Title: Rattus norvegicus Rnf123, E3 ubiquitin-protein ligase RNF123

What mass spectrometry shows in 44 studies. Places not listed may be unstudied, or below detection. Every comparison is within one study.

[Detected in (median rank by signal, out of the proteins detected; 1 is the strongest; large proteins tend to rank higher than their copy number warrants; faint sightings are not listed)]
spermatids — rank 1000 of 4200 (1 study)
blood — rank 620 of 1400 (1 study)
spermatocytes — rank 1200 of 4300 (1 study)
right atrium — rank 1800 of 5700 (1 study)
left ventricle — rank 1700 of 5400 (1 study)
lateral septum — rank 1500 of 3800 (1 study)
left atrium — rank 1800 of 5600 (1 study)
right ventricle — rank 1800 of 5300 (1 study)
submandibular gland — rank 1800 of 4700 (1 study)
spinal cord — rank 2100 of 6200 (3 studies, 840 to 3900)
brain — rank 2000 of 6100 (2 studies, 1600 to 2500)
nucleus accumbens — rank 2100 of 5900 (2 studies, 1900 to 2300)
PC12 cells — rank 1200 of 1900 (1 study)
skeletal muscle — rank 1500 of 2600 (2 studies, 1100 to 1900)
heart — rank 2000 of 4400 (7 studies, 1200 to 2800)
frontal cortex — rank 2500 of 6700 (1 study)
heart left ventricle — rank 1800 of 3400 (3 studies, 1300 to 1900)
INS-1E cells — rank 3200 of 10000 (1 study)
heart ventricle — rank 1500 of 2100 (1 study)
testis — rank 1900 of 2900 (3 studies, 1800 to 2600)
neurointermediate lobe of pituitary — rank 3100 of 7400 (2 studies, 2800 to 3300)
kidney — rank 3100 of 7300 (3 studies, 2500 to 4000)
hippocampus — rank 3400 of 8000 (3 studies, 2300 to 4100)
trigeminal ganglion — rank 2600 of 4800 (1 study)
INS-1 832/13 cells — rank 2200 of 3200 (1 study)
cerebellum molecular layer — rank 2800 of 5100 (1 study)
primitive heart tube — rank 3300 of 7100 (1 study)
NR8383 cells — rank 3300 of 6000 (1 study)
cerebellar white matter — rank 3000 of 4900 (1 study)
cortical neurons — rank 3000 of 4700 (1 study)
liver — rank 3300 of 5600 (2 studies, 1800 to 4800)
lung — rank 4000 of 7600 (2 studies, 3300 to 4600)
cardiomyocytes — rank 3500 of 5500 (1 study)
heart primordium — rank 4200 of 7200 (1 study)

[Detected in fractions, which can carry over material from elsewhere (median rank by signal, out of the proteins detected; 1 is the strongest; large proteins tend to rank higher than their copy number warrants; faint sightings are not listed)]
INS-1E cells, cytoplasm — rank 1600 of 6800 (1 study)

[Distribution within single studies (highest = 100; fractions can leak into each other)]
skeletal muscle 100, testis 75, kidney 74, lung 44
fractions of INS-1E cells: cytoplasm 100, whole 38, nucleus 13, membranes 6

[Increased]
3 days of differentiation vs undifferentiated myoblasts — membrane-enriched fraction of rat L6 myoblast cell line differentiated into myotubes — 1.4-fold (n=3)
7-day myotubes vs undifferentiated myoblasts — membrane-enriched fraction of rat L6 myoblast cell line differentiated into myotubes — 1.6-fold (n=3)
ATG5 knockout vs wild type — rat PC12 cells (total cell lysate) — 2.3-fold (n=3)

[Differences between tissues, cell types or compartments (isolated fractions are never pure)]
cytoplasm vs total lysate — Rattus norvegicus INS-1E cells — 2.1-fold higher (n=3)
membrane fraction vs total lysate — Rattus norvegicus INS-1E cells — 7.9-fold lower (n=3)
nucleus vs total lysate — Rattus norvegicus INS-1E cells — 3.1-fold lower (n=3)
lung vs kidney — Rattus norvegicus — 1.7-fold lower (n=4)